**I79_010080 Cytoskeleton-associated protein 2 in Cricetulus griseus**

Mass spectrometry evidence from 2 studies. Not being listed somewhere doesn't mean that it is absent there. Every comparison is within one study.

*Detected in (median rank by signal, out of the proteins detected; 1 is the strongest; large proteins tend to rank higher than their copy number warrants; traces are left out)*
- CHO-K1GS cells; no. 780 of 4700 (1 study)
- CHO-K1 cells; no. 3000 of 5000 (2 studies, 2900 to 3200)

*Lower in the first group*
- non-antibody-producing CHO-K1GS cells grown in shake-flask culture; stationary phase (168 h) vs exponential growth phase (96 h): 2x (n=4)